Title: Macaca fascicularis CAMKK2, Calcium/calmodulin dependent protein kinase kinase 2

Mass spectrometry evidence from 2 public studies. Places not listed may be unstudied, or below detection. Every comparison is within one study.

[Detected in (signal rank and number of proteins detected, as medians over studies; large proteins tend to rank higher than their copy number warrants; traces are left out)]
• cerebral cortex — no. 870 of 5300 (1 study)
• spinal cord — no. 3000 of 5200 (1 study)

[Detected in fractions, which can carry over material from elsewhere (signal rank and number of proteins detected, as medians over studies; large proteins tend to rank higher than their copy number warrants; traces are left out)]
• cerebral cortex, synaptosomes — no. 770 of 7900 (1 study)